## Interaction partners of phospho-dead S66/67A versus wild-type C18ORF25 in unstimulated mouse C2C12 myotubes

FLAG-tagged C18ORF25 was transiently expressed in mouse C2C12 cells, either as wild type or with serines 66 and 67 replaced by alanine, and the cells were differentiated into myotubes. Pull-downs were done in the basal state. AMPK phosphorylates C18ORF25 at S67 during exercise, and the alanine mutant cannot be phosphorylated at these sites, so differences between the baits suggest interactions that depend on this region or its phosphorylation.

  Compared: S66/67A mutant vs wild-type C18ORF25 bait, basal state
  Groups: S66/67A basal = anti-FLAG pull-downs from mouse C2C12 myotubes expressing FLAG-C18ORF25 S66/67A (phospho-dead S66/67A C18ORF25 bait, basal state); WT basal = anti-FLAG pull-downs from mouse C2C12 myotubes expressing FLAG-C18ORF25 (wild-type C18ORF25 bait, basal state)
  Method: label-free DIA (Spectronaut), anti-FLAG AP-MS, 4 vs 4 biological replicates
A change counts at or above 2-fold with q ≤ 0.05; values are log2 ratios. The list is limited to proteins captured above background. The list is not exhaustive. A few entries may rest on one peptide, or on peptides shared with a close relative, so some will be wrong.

Of 2292 proteins compared, none was higher and 1 lower in “S66/67A basal” than in “WT basal”.

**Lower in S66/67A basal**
symbol	protein_name	log2_ratio
Obsl1	Obscurin-like protein 1	-1.7

Obscurin-like protein 1, a cytoskeletal adaptor associated with the sarcomeric M-band in muscle, is recovered less with the S66/67A bait than with wild-type C18ORF25. In that respect the mutant resembles the GFP control. Because this comparison uses unstimulated cells, the difference may reflect the mutated residues themselves as well as loss of phosphorylation.